## Mus musculus Klhdc9 (Kelch domain-containing protein 9)

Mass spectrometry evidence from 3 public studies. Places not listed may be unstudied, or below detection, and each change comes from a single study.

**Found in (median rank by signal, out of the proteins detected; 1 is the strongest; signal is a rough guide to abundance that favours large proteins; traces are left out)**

forearm bone | rank 830 of 6400 (1 study)
femur | rank 920 of 6200 (1 study)
pelvis | rank 1000 of 6100 (1 study)
brain | rank 4400 of 9900 (1 study)

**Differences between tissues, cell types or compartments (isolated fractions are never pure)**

dorsal spinal cord vs dorsal root ganglia, in Mus musculus: 7.8× higher (n=6)